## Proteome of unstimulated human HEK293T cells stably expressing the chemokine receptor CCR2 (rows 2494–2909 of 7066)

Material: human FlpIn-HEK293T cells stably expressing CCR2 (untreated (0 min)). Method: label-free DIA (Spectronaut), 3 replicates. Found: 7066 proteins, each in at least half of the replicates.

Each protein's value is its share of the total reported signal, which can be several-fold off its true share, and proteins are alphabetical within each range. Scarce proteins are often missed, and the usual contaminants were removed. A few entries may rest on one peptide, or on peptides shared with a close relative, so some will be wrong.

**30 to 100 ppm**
• AASS
• ACACA
• ADAM10
• AIF1L
• ALCAM
• ALG5
• AMFR
• ANAPC7
• AP1S2
• ARHGAP1
• ARHGAP17
• ARL2
• ARMC6
• ASCC2
• ATL2
• ATP2B1
• ATXN2
• BLOC1S2
• BTAF1
• C5orf22
• CAMK2D
• CASP8
• CDC27
• CDC73
• CLASP1
• CNOT7
• COTL1
• CSTF2T
• CTPS2
• DCAF13
• DCTN6
• DDX52
• DEGS1
• DHX38
• DIAPH3
• DMWD
• DNAJB6
• DNAJC19
• DNASE2
• DNPEP
• DPF2
• ECI2
• EIF2D
• ELAVL2
• EXOC8
• EXOSC2
• FXN
• GATC
• GET4
• GIT1
• GLTP
• GPATCH4
• GPKOW
• GTF3C1
• HAUS6
• HLCS
• HSBP1
• HTRA2
• IBA57
• ITPA
• JUP
• KDSR
• KIF2C
• LEMD3
• LSS
• LZTFL1
• MACF1
• MAP2K4
• MMGT1
• MORF4L1
• MRFAP1
• MRPL23
• MT-ATP8
• MTARC1
• MZT2A
• MZT2B
• NDUFS6
• NOL9
• OSBPL1A
• OTUD6B
• PALS2
• PELO
• PEX19
• PHC2
• PITHD1
• PKN1
• PLBD2
• PLK1
• PMM2
• POLA1
• PPA2
• PPIL4
• PPP4R1
• PRKRA
• PRPF3
• PYM1
• RAB11FIP1
• RAB31
• RAB34
• RBBP9
• RBM12B
• RDH14
• RGS10
• RIC8A
• RMDN3
• RNF187
• RPS6KB2
• SELENBP1
• SF3B6
• SLC25A22
• SMG1
• SNX27
• STX8
• TARS2
• THOC5
• TM9SF4
• TMED5
• TMEM38B
• TMTC3
• TMX2
• TP53BP1
• TRA2A
• TRAPPC1
• TRIAP1
• TSEN34
• TTI1
• TUBGCP3
• UBE2R2
• UBR7
• UNG
• UTP3
• WASF1
• WDR46
• YTHDC2
• ZC3H14
• ZC3H4
• ZNF593

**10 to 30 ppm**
• AARSD1
• ABHD10
• ABRAXAS2
• ACOT9
• ACSL1
• ADD3
• AGO1
• AHCYL1
• AKAP8L
• ALKBH5
• AMN1
• ANAPC1
• ANK2
• ANXA3
• APOE
• AQR
• ARFGAP2
• ARID1A
• ARID3B
• ARL2BP
• ATG9A
• ATP6AP1
• ATP6V0D1
• BABAM2
• BACC1
• BCL2L13
• BOD1
• BRK1
• CAND2
• CAP2
• CC2D1B
• CCDC22
• CCDC97
• CCNA2
• CCNB1
• CCNK
• CD320
• CD9
• CDC20
• CDCA8
• CDK5
• CDKN2AIP
• CELF2
• CENPV
• CEP43
• CHD1L
• CHMP1A
• CHMP4A
• CKS2
• CLIP1
• CLN6
• CMSS1
• COG6
• CORO7
• COX7C
• CREB1
• CREBBP
• CSNK1A1
• CSRP2
• CSTF1
• CUL4A
• CUSTOS
• CWC22
• DCLK1
• DERL1
• DHPS
• DIDO1
• DLG1
• DNAJC17
• DOCK7
• DPH5
• DUS3L
• DVL2
• ECD
• EFHD1
• EFL1
• EIF4E2
• ELP2
• EMC4
• ENOPH1
• ERAL1
• ERBIN
• FAH
• FAM120A
• GABPA
• GALM
• GCA
• GCDH
• GCFC2
• GEMIN6
• GEMIN7
• GHITM
• GINS1
• GOLGA3
• GOLIM4
• GOSR1
• GPD1L
• GPN1
• GSKIP
• GTF3C2
• HACL1
• HDGFL3
• HIF1AN
• HIKESHI
• HK2
• HMG20A
• HNRNPLL
• HOOK1
• HOOK3
• HPCAL1
• IGBP1
• IMP4
• IQGAP2
• JAGN1
• JUN
• KDM2A
• KHDRBS3
• KIF1B
• KIF22
• KIFC1
• LAMTOR4
• LGALS1
• LIN7A
• LMAN2L
• LRIG3
• LSM12
• MAGT1
• MAK16
• MANBA
• MAP7
• MAP7D3
• MAZ
• MED15
• MED4
• METTL3
• MGAT2
• MICALL1
• MINDY3
• MORC2
• MPG
• MRPL15
• MRPL28
• MRPL49
• MRPL9
• MRPS15
• MRPS25
• MRRF
• MTHFS
• MYDGF
• MYO1D
• NCBP3
• NDE1
• NDUFAF3
• NDUFB10
• NDUFB3
• NDUFS5
• NECTIN2
• NEMF
• NFYB
• NLN
• NOL10
• NUDT1
• NUP35
• OGFR
• OSTF1
• OVCA2
• P3H1
• PAIP2
• PALM
• PAPSS2
• PBRM1
• PCID2
• PCNT
• PCYT1A
• PDCD2
• PDE6D
• PDHX
• PEA15
• PEG10
• PEX14
• PI4K2A
• PIP4K2C
• PLCG1
• PLEC
• PLS1
• PNMA2
• POFUT1
• POLD2
• PPAN
• PPCDC
• PPIL3
• PPP1R11
• PPP1R14B
• PPP2R1B
• PRC1
• PRCC
• PRCP
• PRKACA
• PSME3IP1
• PTER
• PTGES2
• PXMP2
• R3HCC1
• RAB3GAP1
• RAB5B
• RANGRF
• RAP2C
• RBBP6
• RBFOX2
• RBM5
• RCOR1
• REXO2
• RHEB
• RIMOC1
• RING1
• RNMT
• RP2
• RPP30
• RRP7A
• SAAL1
• SCLY
• SDCBP
• SDE2
• SENP3
• SEPTIN8
• SERPINB1
• SETD7
• SHMT1
• SKA1
• SNF8
• SNTB2
• SORBS3
• SPG7
• STAMBP
• STAU2
• TAB1
• TATDN1
• TBRG4
• THOC1
• THYN1
• TIGAR
• TIMELESS
• TIMM10
• TMA16
• TMEM165
• TMEM201
• TMEM63B
• TMX3
• TOLLIP
• TOX4
• TP53BP2
• TRAPPC8
• TRIM26
• TRIM65
• TRUB1
• UAP1L1
• UBE2J1
• UPF2
• UQCC2
• URB2
• URI1
• USP24
• UTP4
• VAMP2
• VKORC1L1
• WASH3P/WASH2P
• WBP4
• WDR43
• WDR70
• WDR74
• WDR75
• XAB2
• YY1
• ZCCHC3
• ZFYVE16
• ZNF280C
• ZNF512
• ZNF638
• ZNHIT2